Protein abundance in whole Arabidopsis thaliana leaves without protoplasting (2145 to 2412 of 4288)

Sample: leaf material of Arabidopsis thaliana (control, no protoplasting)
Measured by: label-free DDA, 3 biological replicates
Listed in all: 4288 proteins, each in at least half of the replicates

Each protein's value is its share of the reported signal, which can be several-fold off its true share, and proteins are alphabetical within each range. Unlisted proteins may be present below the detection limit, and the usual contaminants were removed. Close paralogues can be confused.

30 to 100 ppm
ABCG11 (ABC transporter G family member 11)
AGAL3 (Alpha-galactosidase 3)
AGD5 (ADP-ribosylation factor GTPase-activating protein AGD5)
ALDH6B2 (Methylmalonate-semialdehyde dehydrogenase [acylating], mitochondrial)
APK1 (Adenylyl-sulfate kinase 1, chloroplastic)
ARP7 (Actin-related protein 7)
ASA1 (Anthranilate synthase alpha subunit 1, chloroplastic)
At1g01170 (Protein of unknown function (DUF1138))
At1g03350 (BSD domain-containing protein)
At1g04190 (Tetratricopeptide repeat (TPR)-like superfamily protein)
At1g06550 (3-hydroxyisobutyryl-CoA hydrolase-like protein 5)
At1g06690 (Uncharacterized oxidoreductase At1g06690, chloroplastic)
At1g08370 (mRNA-decapping enzyme-like protein)
At1g09390 (GDSL esterase/lipase At1g09390)
At1g11930 (Predicted pyridoxal phosphate-dependent enzyme, YBL036C type)
AT1G19140.2 (FUNCTIONS IN: molecular_function unknown)
At1g19880 (Regulator of chromosome condensation (RCC1) family protein)
At1g21080 (DNAJ heat shock N-terminal domain-containing protein)
At1g21400 (2-oxoisovalerate dehydrogenase subunit alpha 1, mitochondrial)
At1g21630 (Calcium-binding EF hand family protein)
At1g22060 (LOCATED IN: vacuole)
At1g23460 (Pectin lyase-like superfamily protein)
At1g24050 (RNA-processing, Lsm domain)
At1g29370 (Kinase-related protein of unknown function (DUF1296))
AT1G36390.2 (Co-chaperone GrpE family protein)
At1g43560 (Thioredoxin Y2, chloroplastic)
At1g54220 (Dihydrolipoyllysine-residue acetyltransferase component 3 of pyruvate dehydrogenase complex, mitochondrial)
At1g60770 (Large ribosomal subunit protein mL101 (rPPR4))
At1g61730 (Probable transcription factor At1g61730)
At1g70570 (anthranilate phosphoribosyltransferase, putative)
At1g73180 (Eukaryotic translation initiation factor eIF2A family protein)
At1g76200 (NADH dehydrogenase [ubiquinone] 1 beta subcomplex subunit 2)
At1g76810 (eukaryotic translation initiation factor 2 (eIF-2) family protein)
At1g80030 (Molecular chaperone Hsp40/DnaJ family protein)
At1g80270 (Pentatricopeptide repeat-containing protein At1g80270, mitochondrial)
AT2G37970.1 (SOUL heme-binding family protein)
At2g42690 (Phospholipase A1-IIdelta)
At3g04600 (Tryptophan--tRNA ligase, cytoplasmic)
At3g05900 (neurofilament protein-related)
At3g07300 (NagB/RpiA/CoA transferase-like superfamily protein)
At3g11780 (MD-2-related lipid recognition domain-containing protein / ML domain-containing protein)
At3g18790 (FUNCTIONS IN: molecular_function unknown)
At3g20670 (Probable histone H2A.2)
At3g21140 (Pyridoxamine 5'-phosphate oxidase family protein)
At3g26560 (Probable pre-mRNA-splicing factor ATP-dependent RNA helicase DEAH5)
AT3G28300.1 (Protein of unknown function (DUF677))
At3g43540 (Protein of unknown function (DUF1350))
At3g59780 (Rhodanese/Cell cycle control phosphatase superfamily protein)
At3g60340 (alpha/beta-Hydrolases superfamily protein)
At4g16380 (Heavy metal transport/detoxification superfamily protein)
AT4G17720.1 (RNA-binding (RRM/RBD/RNP motifs) family protein)
At4g19880 (Glutathione S-transferase family protein)
At4g20150 (unknown protein)
At4g23895 (Pleckstrin homology (PH) domain-containing protein)
At4g29670 (Thioredoxin-like 2-2, chloroplastic)
AT4G39040.1 (RNA-binding CRS1 / YhbY (CRM) domain protein)
AT5G05520.1 (Outer membrane OMP85 family protein)
At5g05960 (Bifunctional inhibitor/lipid-transfer protein/seed storage 2S albumin superfamily protein)
At5g06110 (DnaJ domain)
At5g08100 (Isoaspartyl peptidase/L-asparaginase 1)
AT5G08570.1 (Pyruvate kinase family protein)
At5g10770 (Aspartyl protease family protein At5g10770)
At5g22140 (FAD/NAD(P)-binding oxidoreductase family protein)
At5g35170 (Adenylate kinase 5, chloroplastic)
AT5G36210.1 (alpha/beta-Hydrolases superfamily protein)
At5g42720 (Glycosyl hydrolase family 17 protein)
At5g42765 (INVOLVED IN: biological_process unknown)
AT5G43960.1 (Nuclear transport factor 2 (NTF2) family protein with RNA binding (RRM-RBD-RNP motifs) domain)
At5g44720 (Molybdenum cofactor sulfurase family protein)
At5g45510 (Probable disease resistance protein At5g45510)
At5g47540 (Putative MO25-like protein At5g47540)
At5g57700 (BNR/Asp-box repeat family protein)
At5g65840 (Thioredoxin superfamily protein)
ATP1 (Probable pterin-4-alpha-carbinolamine dehydratase, chloroplastic)
BCE2 (Lipoamide acyltransferase component of branched-chain alpha-keto acid dehydrogenase complex, mitochondrial)
BON2 (Protein BONZAI 2)
CAD5 (Cinnamyl alcohol dehydrogenase 5)
CALS12 (Callose synthase 12)
CAND1 (Cullin-associated NEDD8-dissociated protein 1)
CATHB3 (Cathepsin B-like protease 3)
CDC48E (Cell division control protein 48 homolog E)
CER26L (Protein ECERIFERUM 26-like)
CHX20 (Cation/H(+) antiporter 20)
CHY1 (3-hydroxyisobutyryl-CoA hydrolase 1)
CK1 (Probable choline kinase 1)
CKA4 (Casein kinase II subunit alpha-4, chloroplastic)
CKL2 (Casein kinase 1-like protein 2)
CLPP6 (ATP-dependent Clp protease proteolytic subunit 6, chloroplastic)
COB (Protein COBRA)
CP33 (RNA-binding protein CP33, chloroplastic)
CRWN4 (Protein CROWDED NUCLEI 4)
CSP4 (Cold shock domain-containing protein 4)
CuAOzeta (Amine oxidase [copper-containing] zeta, peroxisomal)
CYB561A (Transmembrane ascorbate ferrireductase 1)
CYP28 (Peptidyl-prolyl cis-trans isomerase CYP28, chloroplastic)
DEGP8 (Protease Do-like 8, chloroplastic)
DIT2-1 (Dicarboxylate transporter 2.1, chloroplastic)
DRP3A (Dynamin-related protein 3A)
DVR (Divinyl chlorophyllide a 8-vinyl-reductase, chloroplastic)
EHD1 (EH domain-containing protein 1)
EIF4G (Eukaryotic translation initiation factor 4G)
EIF6-2 (Eukaryotic translation initiation factor 6-2)
ENO3 (Cytosolic enolase 3)
ERD3 (Probable methyltransferase PMT21)
ERF1-3 (Eukaryotic peptide chain release factor subunit 1-3)
EXA1 (Protein ESSENTIAL FOR POTEXVIRUS ACCUMULATION 1)
EXL2 (Protein EXORDIUM-like 2)
EXPB3 (Expansin-B3)
FAHD1 (Oxaloacetate tautomerase FAHD1, mitochondrial)
FKBP13 (Peptidyl-prolyl cis-trans isomerase FKBP13, chloroplastic)
FLK (Flowering locus K homology domain)
FLN2 (Fructokinase-like 2, chloroplastic)
FTRA2 (Ferredoxin-thioredoxin reductase subunit A2, chloroplastic)
FYPP1 (Phytochrome-associated serine/threonine-protein phosphatase 1)
GC6 (Golgin candidate 6)
GPP2 ((DL)-glycerol-3-phosphatase 2)
GSTU17 (Glutathione S-transferase U17)
HAG2 (Histone acetyltransferase type B catalytic subunit)
HDA19 (Histone deacetylase 19)
HO1 (Heme oxygenase 1, chloroplastic)
HOZ (Non-canonical heme oxygenase HOZ, chloroplastic)
HPCA1 (Leucine-rich repeat receptor protein kinase HPCA1)
HSP70-4 (Heat shock 70 kDa protein 4)
ICDH (Peroxisomal isocitrate dehydrogenase [NADP])
IMP1B (Mitochondrial ATP-independent inner membrane protease subunit 2)
IPP2 (Isopentenyl-diphosphate Delta-isomerase II, chloroplastic)
IQD2 (Protein IQ-DOMAIN 2)
KEU (SNARE-interacting protein KEULE)
KPNB1 (Importin subunit beta-1)
LA1 (La protein 1)
LACS9 (Long chain acyl-CoA synthetase 9, chloroplastic)
LHCB2.4 (Chlorophyll a-b binding protein 2.4, chloroplastic)
LOX1 (Linoleate 9S-lipoxygenase 1)
LYM1 (LysM domain-containing GPI-anchored protein 1)
MSBP1 (Membrane steroid-binding protein 1)
MSI2 (WD-40 repeat-containing protein MSI2)
NDB1 (External alternative NAD(P)H-ubiquinone oxidoreductase B1, mitochondrial)
NIFU4 (NifU-like protein 4, mitochondrial)
NRPB2 (DNA-directed RNA polymerase II subunit 2)
NUDT2 (Nudix hydrolase 2)
NUP93A (Nuclear pore complex protein NUP93A)
ORP3B (Oxysterol-binding protein-related protein 3B)
ORP3C (Oxysterol-binding protein-related protein 3C)
OTU2 (OVARIAN TUMOR DOMAIN-containing deubiquitinating enzyme 2)
P5CSB (Delta-1-pyrroline-5-carboxylate synthase B)
P67 (Pentatricopeptide repeat-containing protein At4g16390, chloroplastic)
PAE2 (Proteasome subunit alpha type-5-B)
PAE8 (Pectin acetylesterase 8)
PAF2 (Proteasome subunit alpha type-1-B)
PCMP-H35 (Putative pentatricopeptide repeat-containing protein At5g09950)
PDCB1 (PLASMODESMATA CALLOSE-BINDING PROTEIN 1)
PDK ([Pyruvate dehydrogenase (acetyl-transferring)] kinase, mitochondrial)
PDX2 (Probable pyridoxal 5'-phosphate synthase subunit PDX2)
PER29 (Peroxidase 29)
PER37 (Peroxidase 37)
PFK1 (ATP-dependent 6-phosphofructokinase 1)
PGLP2 (Phosphoglycolate phosphatase 2)
PGRL1A (PGR5-like protein 1A, chloroplastic)
PIP2-7 (Aquaporin PIP2-7)
PIRL4 (Plant intracellular Ras-group-related LRR protein 4)
PIRL9 (Plant intracellular Ras-group-related LRR protein 9)
PRL1 (Protein pleiotropic regulatory locus 1)
PRMT11 (Protein arginine N-methyltransferase 1.1)
PSL4 (Glucosidase 2 subunit beta)
PSRP5 (Large ribosomal subunit protein cL37)
PUMP5 (Mitochondrial uncoupling protein 5)
PUX10 (Plant UBX domain-containing protein 10)
PYD2 (Dihydropyrimidinase)
PYD3 (Beta-ureidopropionase)
PYL1 (Abscisic acid receptor PYL1)
PYL2 (Abscisic acid receptor PYL2)
PYRD (Riboflavin biosynthesis protein PYRD, chloroplastic)
RABC1 (Ras-related protein RABC1)
RANGAP2 (RAN GTPase-activating protein 2)
RBG2 (Glycine-rich RNA-binding protein 2, mitochondrial)
RBOHD (Respiratory burst oxidase homolog protein D)
RBP45A (Polyadenylate-binding protein RBP45A)
RBSK (Ribokinase)
RD22 (BURP domain protein RD22)
RH21 (DEAD-box ATP-dependent RNA helicase 21)
RH37 (DEAD-box ATP-dependent RNA helicase 37)
RICE1 (Protein RISC-INTERACTING CLEARING 3'-5' EXORIBONUCLEASE 1)
RKL1 (Probable inactive receptor kinase At1g48480)
RPL26B (Large ribosomal subunit protein uL24y)
RPN13 (26S proteasome regulatory subunit RPN13)
rpoA (DNA-directed RNA polymerase subunit alpha)
RPS13 (Small ribosomal subunit protein uS13c)
RPS13B (Small ribosomal subunit protein uS15y)
SCPL20 (Serine carboxypeptidase-like 20)
SCPL26 (Serine carboxypeptidase-like 26)
SEC23B (Protein transport protein SEC23 B)
SKL2 (Probable inactive shikimate kinase like 2, chloroplastic)
SMD1B (Small nuclear ribonucleoprotein SmD1b)
SMT2 (24-methylenesterol C-methyltransferase 2)
SOQ1 (Protein SUPPRESSOR OF QUENCHING 1, chloroplastic)
SPDSYN2 (Spermidine synthase 2)
SPT6 (Transcription elongation factor SPT6 homolog)
SSL1 (Protein STRICTOSIDINE SYNTHASE-LIKE 1)
STR10 (Rhodanese-like domain-containing protein 10)
TIM44-2 (Mitochondrial import inner membrane translocase subunit TIM44-2)
TMN12 (Transmembrane 9 superfamily member 12)
TOM20-3 (Mitochondrial import receptor subunit TOM20-3)
TRE1 (Trehalase)
TRZ2 (tRNase Z TRZ2, chloroplastic)
TUBB8 (Tubulin beta-8 chain)
UGD4 (UDP-glucose 6-dehydrogenase 4)
UGT78D1 (Flavonol-3-O-rhamnosyltransferase)
VAMP722 (Vesicle-associated membrane protein 722)
VPS26A (Vacuolar protein sorting-associated protein 26A)
VPS51 (Vacuolar protein sorting-associated protein 51 homolog)
WIN2 (Probable protein phosphatase 2C 59)
YIP4B (Protein YIP4b)
ZDS1 (Zeta-carotene desaturase, chloroplastic/chromoplastic)

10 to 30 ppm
AAE17 (Probable acyl-activating enzyme 17, peroxisomal)
AMI1 (Amidase 1)
At1g05150 (Uncharacterized TPR repeat-containing protein At1g05150)
At1g19130 (RmlC-like jelly roll fold protein)
At1g30730 (Berberine bridge enzyme-like 11)
At1g44835 (YbaK/aminoacyl-tRNA synthetase-associated domain)
At1g48100 (Polygalacturonase At1g48100)
At3g05500 (REF/SRPP-like protein At3g05500)
At3g16220 (Predicted eukaryotic LigT)
At3g63000 (NPL4-like protein 1)
At4g39970 (Haloacid dehalogenase-like hydrolase domain-containing protein At4g39970)
At5g14260 (Rubisco methyltransferase family protein)
At5g15270 (RNA-binding KH domain-containing protein)
At5g16730 (WEB family protein At5g16730, chloroplastic)
AT5G19290.1 (alpha/beta-Hydrolases superfamily protein)
AT5G42150.1 (Glutathione S-transferase family protein)
At5g57460 (unknown protein)
At5g58510 (unknown protein)
BFRUCT4 (Acid beta-fructofuranosidase 4, vacuolar)
BRN1 (RNA-binding protein BRN1)
CARK1 (Receptor-like cytoplasmic kinase 1)
CPK29 (Calcium-dependent protein kinase 29)
CYP18-2 (Peptidyl-prolyl cis-trans isomerase CYP18-2)
CYTB5-C (Cytochrome B5 isoform C)
DSP4 (Phosphoglucan phosphatase DSP4, chloroplastic)
FLN1 (Fructokinase-like 1, chloroplastic)
GAMMA-ADR (AP-1 complex subunit gamma-1)
GAPCP1 (Glyceraldehyde-3-phosphate dehydrogenase GAPCP1, chloroplastic)
GLPK (Glycerol kinase)
GRF8 (14-3-3-like protein G-BOX factor 14 kappa)
HS1 (Stress-response A/B barrel domain-containing protein HS1)
HSP90-4 (Heat shock protein 90-4)
IRX12 (Laccase-4)
LIF2 (Heterogeneous nuclear ribonucleoprotein Q)
LTPG1 (Non-specific lipid transfer protein GPI-anchored 1)
MEFG1 (Elongation factor G-1, mitochondrial)
NAS4 (Probable nicotianamine synthase 4)
NDC1 (Alternative NAD(P)H-ubiquinone oxidoreductase C1, chloroplastic/mitochondrial)
ndhK (NAD(P)H-quinone oxidoreductase subunit K, chloroplastic)
NRPB1 (DNA-directed RNA polymerase II subunit RPB1)
OVA5 (Lysine--tRNA ligase, chloroplastic/mitochondrial)
PANK2 (Pantothenate kinase 2)
PME1 (Pectinesterase 1)
PSD3 (Phosphatidylserine decarboxylase proenzyme 3)
PUR5 (Phosphoribosylformylglycinamidine cyclo-ligase, chloroplastic)
RALFL34 (Protein RALF-like 34)
RANBP1B (Ran-binding protein 1 homolog b)
RANBP1C (Ran-binding protein 1 homolog c)
REC1 (Protein REDUCED CHLOROPLAST COVERAGE 1)
RPL10AC (Large ribosomal subunit protein uL1x)
SF1 (Splicing factor-like protein 1)
SRP19 (Signal recognition particle 19 kDa protein)
SWO1 (Protein SWOLLEN 1)
UBA2 (Ubiquitin-activating enzyme E1 2)
Y3IP1 (Ycf3-interacting protein 1, chloroplastic)